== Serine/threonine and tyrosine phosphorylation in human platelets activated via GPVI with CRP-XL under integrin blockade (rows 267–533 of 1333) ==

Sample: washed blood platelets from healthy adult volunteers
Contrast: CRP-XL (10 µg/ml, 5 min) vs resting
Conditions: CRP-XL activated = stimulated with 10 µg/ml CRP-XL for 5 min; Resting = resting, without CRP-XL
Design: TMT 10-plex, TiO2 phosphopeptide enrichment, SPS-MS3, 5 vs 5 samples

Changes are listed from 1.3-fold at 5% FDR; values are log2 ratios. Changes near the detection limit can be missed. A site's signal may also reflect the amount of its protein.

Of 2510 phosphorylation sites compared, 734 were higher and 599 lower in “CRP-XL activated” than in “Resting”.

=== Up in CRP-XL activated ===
PRKD1 S742 (Serine/threonine-protein kinase D1) [Q15139]	+1.9, 5/5 agree, q=0.0003
MICAL3 S1337 ([F-actin]-monooxygenase MICAL3) [Q7RTP6]	+1.9, 5/5 agree, q=0.0002
PLEK S117 (Pleckstrin) [P08567]	+1.9, 5/5 agree, q=0.0003
PIK3R6 S313 (Phosphoinositide 3-kinase regulatory subunit 6) [Q5UE93]	+1.9, 5/5 agree, q=7e-05
LIMA1 S617 (LIM domain and actin-binding protein 1) [Q9UHB6]	+1.9, 5/5 agree, q=3e-05
MTDH S298 (Protein LYRIC) [Q86UE4]	+1.9, 5/5 agree, q=9e-05
ARHGAP6 T842 (Rho GTPase-activating protein 6) [O43182]	+1.9, 5/5 agree, q=0.0001
REPS2 S544 (RalBP1-associated Eps domain-containing protein 2) [Q8NFH8]	+1.9, 5/5 agree, q=0.0001
EPB41 S709 (Protein 4.1) [P11171]	+1.9, 5/5 agree, q=0.05
PITPNM2 S867 (Membrane-associated phosphatidylinositol transfer protein 2) [Q9BZ72]	+1.9, 5/5 agree, q=0.0002
F11R S287 (Junctional adhesion molecule A) [Q9Y624]	+1.9, 5/5 agree, q=0.005
MBP S112 (Myelin basic protein) [P02686]	+1.9, 5/5 agree, q=0.001
SLC9A1 S703 (Sodium/hydrogen exchanger 1) [P19634]	+1.9, 5/5 agree, q=0.0002
BCAS3 S461 (BCAS3 microtubule associated cell migration factor) [Q9H6U6]	+1.8, 2/2 agree, q=0.007
TLN1 S1225 (Talin-1) [Q9Y490]	+1.8, 5/5 agree, q=0.002
PAK2 S197 (Serine/threonine-protein kinase PAK 2) [Q13177]	+1.8, 5/5 agree, q=0.0005
ZZEF1 S2526 (Zinc finger ZZ-type and EF-hand domain-containing protein 1) [O43149]	+1.8, 5/5 agree, q=0.001
PITPNM2 S1277 (Membrane-associated phosphatidylinositol transfer protein 2) [Q9BZ72]	+1.8, 5/5 agree, q=0.0005
DAB2 S332 (Disabled homolog 2) [P98082]	+1.8, 5/5 agree, q=0.0004
TLN1 S1684 (Talin-1) [Q9Y490]	+1.8, 5/5 agree, q=0.001
PAWR S231 (PRKC apoptosis WT1 regulator protein) [Q96IZ0]	+1.8, 5/5 agree, q=0.0001
CARMIL1 S1331 (F-actin-uncapping protein LRRC16A) [Q5VZK9]	+1.8, 5/5 agree, q=0.001
RILP S360 (Rab-interacting lysosomal protein) [Q96NA2]	+1.8, 5/5 agree, q=9e-05
SARG S560 (Specifically androgen-regulated gene protein) [Q9BW04]	+1.8, 4/4 agree, q=0.005
MYCT1 S107 (Myc target protein 1) [Q8N699]	+1.8, 3/3 agree, q=0.002
RPS6KC1 S582 (Ribosomal protein S6 kinase delta-1) [Q96S38]	+1.8, 5/5 agree, q=0.0002
EPS15 S746 (Epidermal growth factor receptor substrate 15) [P42566]	+1.8, 5/5 agree, q=2e-05
PEX19 S147 (Peroxisomal biogenesis factor 19) [P40855]	+1.8, 5/5 agree, q=0.0004
PECAM1 Y728 (Platelet endothelial cell adhesion molecule) [P16284]	+1.8, 5/5 agree, q=0.0004
SFT2D2 S9 (Vesicle transport protein SFT2B) [O95562]	+1.8, 5/5 agree, q=4e-05
ORAI1 T295 (Calcium release-activated calcium channel protein 1) [Q96D31]	+1.8, 5/5 agree, q=8e-05
PPP6R1 T725 (Serine/threonine-protein phosphatase 6 regulatory subunit 1) [Q9UPN7]	+1.8, 5/5 agree, q=7e-05
TOM1L2 S160 (TOM1-like protein 2) [Q6ZVM7]	+1.8, 5/5 agree, q=8e-05
PEAR1 S976 (Platelet endothelial aggregation receptor 1) [Q5VY43]	+1.8, 5/5 agree, q=0.0002
SNAP23 S161 (Synaptosomal-associated protein 23) [O00161]	+1.8, 5/5 agree, q=6e-05
GCSAML S106 (Germinal center-associated signaling and motility-like protein) [Q5JQS6]	+1.8, 5/5 agree, q=2e-05
PEAR1 S953 (Platelet endothelial aggregation receptor 1) [Q5VY43]	+1.8, 5/5 agree, q=8e-05
CEP170 S667 (Centrosomal protein of 170 kDa) [Q5SW79]	+1.8, 5/5 agree, q=0.0006
ARPC5 S77 (Actin-related protein 2/3 complex subunit 5) [O15511]	+1.8, 5/5 agree, q=6e-05
HERC1 S1541 (Probable E3 ubiquitin-protein ligase HERC1) [Q15751]	+1.8, 4/4 agree, q=0.002
TMSB4X T23 (Thymosin beta-4) [P62328]	+1.8, 5/5 agree, q=9e-05
PRKCQ S685 (Protein kinase C theta type) [Q04759]	+1.7, 5/5 agree, q=0.002
BSDC1 S235 (BSD domain-containing protein 1) [Q9NW68]	+1.7, 5/5 agree, q=4e-05
ARHGEF12 T703 (Rho guanine nucleotide exchange factor 12) [Q9NZN5]	+1.7, 5/5 agree, q=6e-05
STX7 S129 (Syntaxin-7) [O15400]	+1.7, 5/5 agree, q=0.001
ATG2A S403 (Autophagy-related protein 2 homolog A) [Q2TAZ0]	+1.7, 5/5 agree, q=0.001
DENND2C Y228 (DENN domain-containing protein 2C) [Q68D51]	+1.7, 5/5 agree, q=0.004
PHACTR4 S117 (Phosphatase and actin regulator 4) [Q8IZ21]	+1.7, 5/5 agree, q=0.0003
ARHGEF2 S122 (Rho guanine nucleotide exchange factor 2) [Q92974]	+1.7, 5/5 agree, q=0.003
STMN1 S25 (Stathmin) [P16949]	+1.7, 5/5 agree, q=0.0008
RAB7A S72 (Ras-related protein Rab-7a) [P51149]	+1.7, 5/5 agree, q=4e-05
IL6ST S839 (Interleukin-6 receptor subunit beta) [P40189]	+1.7, 5/5 agree, q=0.0002
ARHGDIA S34 (Rho GDP-dissociation inhibitor 1) [P52565]	+1.7, 5/5 agree, q=6e-05
PLEC T4030 (Plectin) [Q15149]	+1.7, 5/5 agree, q=0.004
PLEC S1732 (Plectin) [Q15149]	+1.7, 5/5 agree, q=0.002
CTNND1 S320 (Catenin delta-1) [O60716]	+1.7, 5/5 agree, q=8e-05
DENND2C T477 (DENN domain-containing protein 2C) [Q68D51]	+1.7, 5/5 agree, q=0.0002
FKBP15 S348 (FK506-binding protein 15) [Q5T1M5]	+1.7, 5/5 agree, q=0.0001
NCOA7 S208 (Nuclear receptor coactivator 7) [Q8NI08]	+1.7, 5/5 agree, q=0.0003
HEATR5B T1563 (HEAT repeat-containing protein 5B) [Q9P2D3]	+1.7, 5/5 agree, q=0.003
CARMIL1 S967 (F-actin-uncapping protein LRRC16A) [Q5VZK9]	+1.7, 5/5 agree, q=0.001
MICAL1 T822 ([F-actin]-monooxygenase MICAL1) [Q8TDZ2]	+1.7, 5/5 agree, q=0.0002
UBAP1 S205 (Ubiquitin-associated protein 1) [Q9NZ09]	+1.6, 4/4 agree, q=0.01
DMTN S28 (Dematin) [Q08495]	+1.6, 5/5 agree, q=0.0002
SH3KBP1 S230 (SH3 domain-containing kinase-binding protein 1) [Q96B97]	+1.6, 5/5 agree, q=0.002
FRMD4B S1018 (FERM domain-containing protein 4B) [Q9Y2L6]	+1.6, 5/5 agree, q=8e-05
MOB1A T35 (MOB kinase activator 1A) [Q9H8S9]	+1.6, 5/5 agree, q=8e-05
WDR7 S1152 (WD repeat-containing protein 7) [Q9Y4E6]	+1.6, 5/5 agree, q=0.002
BET1 S50 (BET1 homolog) [O15155]	+1.6, 5/5 agree, q=0.0004
NHERF1 S280 (Na(+)/H(+) exchange regulatory cofactor NHE-RF1) [O14745]	+1.6, 5/5 agree, q=0.0001
PAK2 S55 (Serine/threonine-protein kinase PAK 2) [Q13177]	+1.6, 5/5 agree, q=7e-05
TAGLN2 S185 (Transgelin-2) [P37802]	+1.6, 5/5 agree, q=7e-05
TNIK S678 (TRAF2 and NCK-interacting protein kinase) [Q9UKE5]	+1.6, 5/5 agree, q=0.0001
NSFL1C S165 (NSFL1 cofactor p47) [Q9UNZ2]	+1.6, 5/5 agree, q=0.0005
RASA3 S530 (Ras GTPase-activating protein 3) [Q14644]	+1.6, 5/5 agree, q=0.001
MYL12A T18 (Myosin regulatory light chain 12A) [P19105]	+1.6, 5/5 agree, q=0.001
PDLIM7 S203 (PDZ and LIM domain protein 7) [Q9NR12]	+1.6, 5/5 agree, q=0.0007
BIN2 T276 (Bridging integrator 2) [Q9UBW5]	+1.6, 5/5 agree, q=0.0005
DENND4C S1184 (DENN domain-containing protein 4C) [Q5VZ89]	+1.6, 5/5 agree, q=0.0003
STK10 S455 (Serine/threonine-protein kinase 10) [O94804]	+1.5, 5/5 agree, q=0.003
RNF11 T63 (RING finger protein 11) [Q9Y3C5]	+1.5, 5/5 agree, q=0.0001
MINDY1 S103 (Ubiquitin carboxyl-terminal hydrolase MINDY-1) [Q8N5J2]	+1.5, 5/5 agree, q=0.002
FRMD4B S856 (FERM domain-containing protein 4B) [Q9Y2L6]	+1.5, 5/5 agree, q=0.0004
IRS1 S629 (Insulin receptor substrate 1) [P35568]	+1.5, 5/5 agree, q=8e-05
MAP1A T1834 (Microtubule-associated protein 1A) [P78559]	+1.5, 5/5 agree, q=0.002
EPS15 S790 (Epidermal growth factor receptor substrate 15) [P42566]	+1.5, 5/5 agree, q=4e-05
ZNRF2 S82 (E3 ubiquitin-protein ligase ZNRF2) [Q8NHG8]	+1.5, 5/5 agree, q=0.0008
LMNA S22 (Prelamin-A/C) [P02545]	+1.5, 5/5 agree, q=6e-05
PLEKHO2 S468 (Pleckstrin homology domain-containing family O member 2) [Q8TD55]	+1.5, 5/5 agree, q=0.0005
RAB11FIP3 S646 (Rab11 family-interacting protein 3) [O75154]	+1.5, 5/5 agree, q=0.0002
ZNF185 S602 (Zinc finger protein 185) [O15231]	+1.5, 5/5 agree, q=0.0003
ARHGEF12 Y1284 (Rho guanine nucleotide exchange factor 12) [Q9NZN5]	+1.5, 5/5 agree, q=0.0002
ARHGAP6 S384 (Rho GTPase-activating protein 6) [O43182]	+1.5, 5/5 agree, q=0.0005
PLIN3 S148 (Perilipin-3) [O60664]	+1.5, 5/5 agree, q=0.0006
SYTL4 S193 (Synaptotagmin-like protein 4) [Q96C24]	+1.5, 5/5 agree, q=8e-05
MINK1 S993 (Misshapen-like kinase 1) [Q8N4C8]	+1.5, 5/5 agree, q=0.0003
AKT1S1 T246 (Proline-rich AKT1 substrate 1) [Q96B36]	+1.5, 5/5 agree, q=0.002
MAPK8IP3 T206 (C-Jun-amino-terminal kinase-interacting protein 3) [Q9UPT6]	+1.5, 5/5 agree, q=0.002
UBASH3B S377 (Ubiquitin-associated and SH3 domain-containing protein B) [Q8TF42]	+1.5, 5/5 agree, q=0.0001
PROSER2 S43 (Proline and serine-rich protein 2) [Q86WR7]	+1.5, 5/5 agree, q=4e-05
GIGYF2 S26 (GRB10-interacting GYF protein 2) [Q6Y7W6]	+1.5, 5/5 agree, q=6e-05
RIPOR3 S24 (RIPOR family member 3) [Q96MK2]	+1.5, 5/5 agree, q=0.0006
TMEM179B S217 (Transmembrane protein 179B) [Q7Z7N9]	+1.5, 5/5 agree, q=8e-05
TGFB1I1 S141 (Transforming growth factor beta-1-induced transcript 1 protein) [O43294]	+1.5, 5/5 agree, q=6e-05
DOK1 S443 (Docking protein 1) [Q99704]	+1.5, 5/5 agree, q=0.0005
SNX12 S14 (Sorting nexin-12) [Q9UMY4]	+1.5, 5/5 agree, q=8e-05
FERMT3 T482 (Fermitin family homolog 3) [Q86UX7]	+1.5, 5/5 agree, q=0.0002
MAVS S165 (Mitochondrial antiviral-signaling protein) [Q7Z434]	+1.5, 5/5 agree, q=0.002
AGAP2 S927 (Arf-GAP with GTPase, ANK repeat and PH domain-containing protein 2) [Q99490]	+1.5, 5/5 agree, q=0.0001
RASA3 Y807 (Ras GTPase-activating protein 3) [Q14644]	+1.4, 5/5 agree, q=0.0002
DMTN S105 (Dematin) [Q08495]	+1.4, 5/5 agree, q=0.0001
TAOK1 S9 (Serine/threonine-protein kinase TAO1) [Q7L7X3]	+1.4, 5/5 agree, q=0.0002
SLAIN2 S48 (SLAIN motif-containing protein 2) [Q9P270]	+1.4, 5/5 agree, q=4e-05
VPS26B S304 (Vacuolar protein sorting-associated protein 26B) [Q4G0F5]	+1.4, 5/5 agree, q=0.0001
SLA2 S238 (Src-like-adapter 2) [Q9H6Q3]	+1.4, 5/5 agree, q=0.0003
BIN2 S451 (Bridging integrator 2) [Q9UBW5]	+1.4, 5/5 agree, q=7e-05
MYCT1 S108 (Myc target protein 1) [Q8N699]	+1.4, 5/5 agree, q=0.0004
SSH2 S1297 (Protein phosphatase Slingshot homolog 2) [Q76I76]	+1.4, 5/5 agree, q=0.0005
SYNRG S473 (Synergin gamma) [Q9UMZ2]	+1.4, 5/5 agree, q=0.002
LIMD1 S413 (LIM domain-containing protein 1) [Q9UGP4]	+1.4, 5/5 agree, q=0.0001
SLC9A1 S726 (Sodium/hydrogen exchanger 1) [P19634]	+1.4, 5/5 agree, q=0.0006
LY6G6F Y281 (Lymphocyte antigen 6 complex locus protein G6f) [Q5SQ64]	+1.4, 5/5 agree, q=0.0001
RASGRP2 S563 (RAS guanyl-releasing protein 2) [Q7LDG7]	+1.4, 5/5 agree, q=9e-05
TBC1D15 S70 (TBC1 domain family member 15) [Q8TC07]	+1.4, 5/5 agree, q=0.001
ADD1 T11 (Alpha-adducin) [P35611]	+1.4, 5/5 agree, q=7e-05
MAVS S152 (Mitochondrial antiviral-signaling protein) [Q7Z434]	+1.4, 5/5 agree, q=0.0003
ARHGEF12 S1288 (Rho guanine nucleotide exchange factor 12) [Q9NZN5]	+1.4, 5/5 agree, q=0.001
BSDC1 S214 (BSD domain-containing protein 1) [Q9NW68]	+1.4, 5/5 agree, q=0.0002
TWF2 S167 (Twinfilin-2) [Q6IBS0]	+1.4, 5/5 agree, q=0.0001
PANK2 Y190 (Pantothenate kinase 2, mitochondrial) [Q9BZ23]	+1.4, 5/5 agree, q=0.0006
SH3BP5 S407 (SH3 domain-binding protein 5) [O60239]	+1.4, 4/4 agree, q=0.003
CEP170 T174 (Centrosomal protein of 170 kDa) [Q5SW79]	+1.4, 3/3 agree, q=0.007
HUWE1 S2593 (E3 ubiquitin-protein ligase HUWE1) [Q7Z6Z7]	+1.4, 4/4 agree, q=0.006
GSK3A S21 (Glycogen synthase kinase-3 alpha) [P49840]	+1.4, 5/5 agree, q=0.0002

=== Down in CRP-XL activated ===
BIN2 T296 (Bridging integrator 2) [Q9UBW5]	-1.0, 5/5 agree, q=0.004
RAB12 S21 (Ras-related protein Rab-12) [Q6IQ22]	-1.0, 5/5 agree, q=0.0001
IL17RA S708 (Interleukin-17 receptor A) [Q96F46]	-1.0, 5/5 agree, q=0.03
ARHGEF2 S149 (Rho guanine nucleotide exchange factor 2) [Q92974]	-1.0, 5/5 agree, q=0.001
CLASP1 T796 (CLIP-associating protein 1) [Q7Z460]	-1.0, 5/5 agree, q=0.002
TJP2 S702 (Tight junction protein 2) [Q9UDY2]	-1.0, 5/5 agree, q=0.0007
EDC4 S723 (Enhancer of mRNA-decapping protein 4) [Q6P2E9]	-0.9, 5/5 agree, q=0.0005
FXR2 T455 (RNA-binding protein FXR2) [P51116]	-0.9, 5/5 agree, q=0.004
RTN1 S352 (Reticulon-1) [Q16799]	-0.9, 5/5 agree, q=0.0002
TAOK1 S965 (Serine/threonine-protein kinase TAO1) [Q7L7X3]	-0.9, 5/5 agree, q=0.0001
EPS15L1 T381 (Epidermal growth factor receptor substrate 15-like 1) [Q9UBC2]	-0.9, 5/5 agree, q=0.005
INF2 T1148 (Inverted formin-2) [Q27J81]	-0.9, 5/5 agree, q=9e-05
SLAIN2 S247 (SLAIN motif-containing protein 2) [Q9P270]	-0.9, 4/4 agree, q=0.008
TMCC2 S438 (Transmembrane and coiled-coil domains protein 2) [O75069]	-0.9, 5/5 agree, q=0.0004
ZNF185 S512 (Zinc finger protein 185) [O15231]	-0.9, 5/5 agree, q=0.001
KALRN S1756 (Kalirin) [O60229]	-0.9, 5/5 agree, q=0.0008
SPN S368 (Leukosialin) [P16150]	-0.9, 5/5 agree, q=0.002
PDLIM5 S309 (PDZ and LIM domain protein 5) [Q96HC4]	-0.9, 5/5 agree, q=0.001
IRAG1 S180 (Inositol 1,4,5-triphosphate receptor associated 1) [Q9Y6F6]	-0.9, 5/5 agree, q=0.004
TJP1 S617 (Tight junction protein 1) [Q07157]	-0.9, 5/5 agree, q=0.001
RALGAPA1 S796 (Ral GTPase-activating protein subunit alpha-1) [Q6GYQ0]	-0.9, 5/5 agree, q=0.002
CRTC3 S329 (CREB-regulated transcription coactivator 3) [Q6UUV7]	-0.9, 5/5 agree, q=0.001
NOS1AP S371 (Carboxyl-terminal PDZ ligand of neuronal nitric oxide synthase protein) [O75052]	-0.9, 5/5 agree, q=0.006
RTN1 S48 (Reticulon-1) [Q16799]	-0.9, 5/5 agree, q=0.002
TRIP10 S299 (Cdc42-interacting protein 4) [Q15642]	-0.9, 5/5 agree, q=0.0002
ADD1 S586 (Alpha-adducin) [P35611]	-0.8, 5/5 agree, q=0.0006
RPS6KC1 S423 (Ribosomal protein S6 kinase delta-1) [Q96S38]	-0.8, 5/5 agree, q=0.002
NT5C3A S278 (Cytosolic 5'-nucleotidase 3A) [Q9H0P0]	-0.8, 5/5 agree, q=0.006
MAP3K11 T708 (Mitogen-activated protein kinase kinase kinase 11) [Q16584]	-0.8, 4/4 agree, q=0.008
ABCC1 S915 (Multidrug resistance-associated protein 1) [P33527]	-0.8, 5/5 agree, q=0.001
TBC1D15 S675 (TBC1 domain family member 15) [Q8TC07]	-0.8, 5/5 agree, q=0.01
SH2B1 S125 (SH2B adapter protein 1) [Q9NRF2]	-0.8, 5/5 agree, q=0.002
RETREG3 S258 (Reticulophagy regulator 3) [Q86VR2]	-0.8, 5/5 agree, q=0.03
MYCT1 S149 (Myc target protein 1) [Q8N699]	-0.8, 5/5 agree, q=0.0001
TJP2 S920 (Tight junction protein 2) [Q9UDY2]	-0.8, 4/5 agree, q=0.03
PSD4 S488 (PH and SEC7 domain-containing protein 4) [Q8NDX1]	-0.8, 5/5 agree, q=0.006
FXR1 S409 (RNA-binding protein FXR1) [P51114]	-0.8, 4/4 agree, q=0.009
OSBPL11 S172 (Oxysterol-binding protein-related protein 11) [Q9BXB4]	-0.8, 5/5 agree, q=0.0006
LARP1 T526 (La-related protein 1) [Q6PKG0]	-0.8, 5/5 agree, q=0.001
GMIP S453 (GEM-interacting protein) [Q9P107]	-0.8, 5/5 agree, q=0.004
SORT1 Y821 (Sortilin) [Q99523]	-0.8, 5/5 agree, q=0.003
UBE4B S88 (Ubiquitin conjugation factor E4 B) [O95155]	-0.8, 5/5 agree, q=0.0004
DUSP28 S13 (Dual specificity phosphatase 28) [Q4G0W2]	-0.8, 5/5 agree, q=0.0006
WBP1L S168 (WW domain binding protein 1-like) [Q9NX94]	-0.8, 5/5 agree, q=0.0005
BIN2 T367 (Bridging integrator 2) [Q9UBW5]	-0.8, 5/5 agree, q=0.0005
ARHGAP6 S754 (Rho GTPase-activating protein 6) [O43182]	-0.8, 4/4 agree, q=0.01
DCP1A S525 (mRNA-decapping enzyme 1A) [Q9NPI6]	-0.8, 5/5 agree, q=0.001
STXBP5 S782 (Syntaxin-binding protein 5) [Q5T5C0]	-0.8, 5/5 agree, q=0.0003
IRAG1 S185 (Inositol 1,4,5-triphosphate receptor associated 1) [Q9Y6F6]	-0.8, 5/5 agree, q=0.02
FKBP15 S1097 (FK506-binding protein 15) [Q5T1M5]	-0.8, 5/5 agree, q=0.007
TJP2 S978 (Tight junction protein 2) [Q9UDY2]	-0.8, 5/5 agree, q=0.003
LIMA1 S686 (LIM domain and actin-binding protein 1) [Q9UHB6]	-0.8, 5/5 agree, q=0.002
PTGER4 S245 (Prostaglandin E2 receptor EP4 subtype) [P35408]	-0.8, 5/5 agree, q=0.002
RAP1GAP2 S507 (Rap1 GTPase-activating protein 2) [Q684P5]	-0.8, 5/5 agree, q=0.004
ABLIM3 S286 (Actin-binding LIM protein 3) [O94929]	-0.8, 5/5 agree, q=0.001
TSC2 S1388 (Tuberin) [P49815]	-0.8, 5/5 agree, q=0.0008
IRS2 T520 (Insulin receptor substrate 2) [Q9Y4H2]	-0.8, 5/5 agree, q=0.001
WDR44 T219 (WD repeat-containing protein 44) [Q5JSH3]	-0.8, 5/5 agree, q=0.0002
ZDHHC5 T348 (Palmitoyltransferase ZDHHC5) [Q9C0B5]	-0.8, 5/5 agree, q=0.0007
SLAIN2 S433 (SLAIN motif-containing protein 2) [Q9P270]	-0.8, 5/5 agree, q=0.0003
CLIP1 S195 (CAP-Gly domain-containing linker protein 1) [P30622]	-0.7, 5/5 agree, q=0.0006
RAP1GAP2 S505 (Rap1 GTPase-activating protein 2) [Q684P5]	-0.7, 5/5 agree, q=0.002
FRMD4B S372 (FERM domain-containing protein 4B) [Q9Y2L6]	-0.7, 5/5 agree, q=0.001
TADA3 S338 (Transcriptional adapter 3) [O75528]	-0.7, 5/5 agree, q=0.01
RHBDF2 S227 (Inactive rhomboid protein 2) [Q6PJF5]	-0.7, 5/5 agree, q=0.01
ARHGAP35 S1179 (Rho GTPase-activating protein 35) [Q9NRY4]	-0.7, 5/5 agree, q=0.0004
EPS15L1 S575 (Epidermal growth factor receptor substrate 15-like 1) [Q9UBC2]	-0.7, 5/5 agree, q=0.0003
ARHGAP45 S93 (Rho GTPase-activating protein 45) [Q92619]	-0.7, 4/5 agree, q=0.03
HSP90AB2P S177 (Putative heat shock protein HSP 90-beta 2) [Q58FF8]	-0.7, 5/5 agree, q=0.003
ANKS1A S677 (Ankyrin repeat and SAM domain-containing protein 1A) [Q92625]	-0.7, 5/5 agree, q=0.004
WIPF2 S235 (WAS/WASL-interacting protein family member 2) [Q8TF74]	-0.7, 5/5 agree, q=0.001
CDC26 S42 (Anaphase-promoting complex subunit CDC26) [Q8NHZ8]	-0.7, 5/5 agree, q=0.0003
BRAF S365 (Serine/threonine-protein kinase B-raf) [P15056]	-0.7, 5/5 agree, q=0.003
CTNND1 S230 (Catenin delta-1) [O60716]	-0.7, 5/5 agree, q=0.01
AAK1 T620 (AP2-associated protein kinase 1) [Q2M2I8]	-0.7, 5/5 agree, q=0.0008
FNBP1L S295 (Formin-binding protein 1-like) [Q5T0N5]	-0.7, 5/5 agree, q=0.0004
ANK1 S1686 (Ankyrin-1) [P16157]	-0.7, 5/5 agree, q=0.001
GRAMD1A S257 (Protein Aster-A) [Q96CP6]	-0.7, 5/5 agree, q=0.007
RTN4 S181 (Reticulon-4) [Q9NQC3]	-0.7, 5/5 agree, q=0.007
ASMTL S228 (Probable bifunctional dTTP/UTP pyrophosphatase/methyltransferase protein) [O95671]	-0.7, 5/5 agree, q=0.006
KLC1 S521 (Kinesin light chain 1) [Q07866]	-0.7, 5/5 agree, q=0.02
PI4K2A S47 (Phosphatidylinositol 4-kinase type 2-alpha) [Q9BTU6]	-0.7, 5/5 agree, q=0.01
PROSER2 S18 (Proline and serine-rich protein 2) [Q86WR7]	-0.7, 5/5 agree, q=0.04
MON1B S61 (Vacuolar fusion protein MON1 homolog B) [Q7L1V2]	-0.7, 5/5 agree, q=0.001
RGS18 S218 (Regulator of G-protein signaling 18) [Q9NS28]	-0.7, 4/5 agree, q=0.04
PTPN12 S567 (Tyrosine-protein phosphatase non-receptor type 12) [Q05209]	-0.7, 5/5 agree, q=0.0006
PRUNE1 T410 (Exopolyphosphatase PRUNE1) [Q86TP1]	-0.7, 5/5 agree, q=0.01
CEP170 S1112 (Centrosomal protein of 170 kDa) [Q5SW79]	-0.7, 5/5 agree, q=0.0006
TMF1 S344 (TATA element modulatory factor) [P82094]	-0.7, 5/5 agree, q=0.0005
NUFIP2 S212 (FMR1-interacting protein NUFIP2) [Q7Z417]	-0.7, 5/5 agree, q=0.001
LARP1 S517 (La-related protein 1) [Q6PKG0]	-0.7, 5/5 agree, q=0.004
TRIOBP S1955 (TRIO and F-actin-binding protein) [Q9H2D6]	-0.7, 5/5 agree, q=0.004
CCDC25 S204 (Coiled-coil domain-containing protein 25) [Q86WR0]	-0.7, 4/5 agree, q=0.03
DDX20 T688 (Probable ATP-dependent RNA helicase DDX20) [Q9UHI6]	-0.7, 5/5 agree, q=0.003
HUWE1 S2365 (E3 ubiquitin-protein ligase HUWE1) [Q7Z6Z7]	-0.7, 5/5 agree, q=0.001
CERS4 S342 (Ceramide synthase 4) [Q9HA82]	-0.7, 3/3 agree, q=0.05
INF2 S1204 (Inverted formin-2) [Q27J81]	-0.7, 5/5 agree, q=0.003
TUBA8 S439 (Tubulin alpha-8 chain) [Q9NY65]	-0.7, 5/5 agree, q=0.04
SPECC1 S55 (Cytospin-B) [Q5M775]	-0.7, 5/5 agree, q=0.0002
USO1 S942 (General vesicular transport factor p115) [O60763]	-0.7, 5/5 agree, q=0.006
C1orf198 S175 (Uncharacterized protein C1orf198) [Q9H425]	-0.7, 4/5 agree, q=0.02
STRIP1 S335 (Striatin-interacting protein 1) [Q5VSL9]	-0.7, 5/5 agree, q=0.0007
GCSAML S94 (Germinal center-associated signaling and motility-like protein) [Q5JQS6]	-0.7, 5/5 agree, q=0.0003
MADD T1237 (MAP kinase-activating death domain protein) [Q8WXG6]	-0.7, 5/5 agree, q=0.0002
RBM33 S41 (RNA-binding protein 33) [Q96EV2]	-0.7, 5/5 agree, q=0.005
RGCC S75 (Regulator of cell cycle RGCC) [Q9H4X1]	-0.7, 5/5 agree, q=0.0007
CRACD T99 (Capping protein-inhibiting regulator of actin dynamics) [Q6ZU35]	-0.7, 5/5 agree, q=0.002
MPP1 S260 (55 kDa erythrocyte membrane protein) [Q00013]	-0.7, 5/5 agree, q=0.003
LY75 S1719 (Lymphocyte antigen 75) [O60449]	-0.7, 5/5 agree, q=0.005
SFT2D1 S9 (Vesicle transport protein SFT2A) [Q8WV19]	-0.7, 5/5 agree, q=0.04
C2orf88 S24 (Small membrane A-kinase anchor protein) [Q9BSF0]	-0.7, 5/5 agree, q=0.008
SMCR8 S498 (Guanine nucleotide exchange protein SMCR8) [Q8TEV9]	-0.7, 5/5 agree, q=0.01
EIF4G2 S395 (Eukaryotic translation initiation factor 4 gamma 2) [P78344]	-0.7, 5/5 agree, q=0.004
TJP2 S400 (Tight junction protein 2) [Q9UDY2]	-0.7, 5/5 agree, q=0.0005
STK39 S385 (STE20/SPS1-related proline-alanine-rich protein kinase) [Q9UEW8]	-0.7, 5/5 agree, q=0.0008
TOR1AIP1 S143 (Torsin-1A-interacting protein 1) [Q5JTV8]	-0.7, 4/5 agree, q=0.04
EDC4 S879 (Enhancer of mRNA-decapping protein 4) [Q6P2E9]	-0.7, 5/5 agree, q=0.005
MACC1 S112 (Metastasis-associated in colon cancer protein 1) [Q6ZN28]	-0.7, 5/5 agree, q=0.01
BIN2 T366 (Bridging integrator 2) [Q9UBW5]	-0.7, 5/5 agree, q=0.002
SPTBN1 S2341 (Spectrin beta chain, non-erythrocytic 1) [Q01082]	-0.6, 5/5 agree, q=0.0004
DOK1 S291 (Docking protein 1) [Q99704]	-0.6, 5/5 agree, q=0.002
LNPK S182 (Endoplasmic reticulum junction formation protein lunapark) [Q9C0E8]	-0.6, 5/5 agree, q=0.001
PI4KB S428 (Phosphatidylinositol 4-kinase beta) [Q9UBF8]	-0.6, 4/5 agree, q=0.01
CLASP1 S1091 (CLIP-associating protein 1) [Q7Z460]	-0.6, 5/5 agree, q=0.0009
NEMF S417 (Ribosome quality control complex subunit NEMF) [O60524]	-0.6, 5/5 agree, q=0.005
AP2A1 T647 (AP-2 complex subunit alpha-1) [O95782]	-0.6, 5/5 agree, q=0.002
TSC2 S1387 (Tuberin) [P49815]	-0.6, 5/5 agree, q=0.004
CARMIL1 T916 (F-actin-uncapping protein LRRC16A) [Q5VZK9]	-0.6, 5/5 agree, q=0.006
DENND4C S1601 (DENN domain-containing protein 4C) [Q5VZ89]	-0.6, 5/5 agree, q=0.004
PITPNM2 S644 (Membrane-associated phosphatidylinositol transfer protein 2) [Q9BZ72]	-0.6, 5/5 agree, q=0.02
MAP3K5 S1029 (Mitogen-activated protein kinase kinase kinase 5) [Q99683]	-0.6, 5/5 agree, q=0.001
SPECC1 S241 (Cytospin-B) [Q5M775]	-0.6, 5/5 agree, q=0.001
PRKCD T511 (Protein kinase C delta type) [Q05655]	-0.6, 4/5 agree, q=0.04